Title: Metabolite changes in Plasmodium falciparum-infected red blood cells treated with atovaquone (HILIC negative mode)

Magnet-purified trophozoite-stage P. falciparum 3D7 parasites in human red blood cells were treated for 5 h with atovaquone or with the DMSO vehicle. Atovaquone inhibits the mitochondrial cytochrome bc1 complex. In blood-stage parasites this mainly prevents dihydroorotate dehydrogenase from converting dihydroorotate to orotate, halting pyrimidine synthesis.

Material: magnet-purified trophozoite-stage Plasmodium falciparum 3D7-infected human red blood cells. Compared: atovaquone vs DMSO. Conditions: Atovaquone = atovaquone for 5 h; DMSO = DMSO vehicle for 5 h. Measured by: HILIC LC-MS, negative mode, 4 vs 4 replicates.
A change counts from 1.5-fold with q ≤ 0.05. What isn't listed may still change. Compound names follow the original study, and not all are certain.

Of 270 compounds compared, 5 were higher and 2 lower in “Atovaquone” than in “DMSO”.

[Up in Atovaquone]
Dihydroorotic acid [84x, 4/4 agree]
Gluconolactone [11x, 4/4 agree]
Orotic acid [8.9x, 4/4 agree]
Fumaric acid [2.4x, 4/4 agree]
Malic acid [2.3x, 4/4 agree]

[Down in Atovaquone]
UDP [4.2x, 4/4 agree]
UMP [2.4x, 4/4 agree]

Dihydroorotic acid rises about 84-fold, while the pyrimidine nucleotides UMP and UDP fall, matching a block in pyrimidine synthesis. Fumaric and malic acids also rise about 2-fold, reflecting the link between the electron transport chain and mitochondrial TCA metabolism.